## Caenorhabditis elegans CELE_K03B8.6 Uncharacterized protein

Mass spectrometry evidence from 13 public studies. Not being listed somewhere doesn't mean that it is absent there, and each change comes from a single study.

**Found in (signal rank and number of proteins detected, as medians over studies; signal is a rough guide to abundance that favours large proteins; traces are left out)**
young adult; rank 1500 of 4900 (3 studies, 670 to 3100)
whole animal; rank 2200 of 5000 (3 studies, 1500 to 2400)
whole body; rank 2400 of 4900 (2 studies, 2200 to 2500)
whole organism; rank 2600 of 5100 (3 studies, 1800 to 3500)

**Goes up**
day 15 vs day 1 of adulthood, wild type, in whole adult C. elegans worms: 1.6x (n=4)
200 µg/mL silica nanoparticles vs water mock control, in whole 4-day-old adult Caenorhabditis elegans EG1285 unc-47p::GFP GABAergic reporter worms: 2x (n=6)

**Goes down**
day 6 vs day 0, wild type, in insoluble protein aggregates from Caenorhabditis elegans: 1.5x (n=3)
day 5 vs day 1 of adulthood, wild type, in whole adult C. elegans worms: 2x (n=4)
daf-2(e1370) vs wild type, both at day 15 of adulthood, in whole adult C. elegans worms: 2.1x (n=4)
cisplatin (300 ug/ml, 6 h) vs untreated, in 1-day-old adult Caenorhabditis elegans wild-type worms: 2x (n=4)

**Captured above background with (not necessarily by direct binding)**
ENDU-2::EGFP pull-down vs control pull-down, in anti-GFP immunoprecipitates from Caenorhabditis elegans animals: quantified only in ENDU-2 IP (n=2)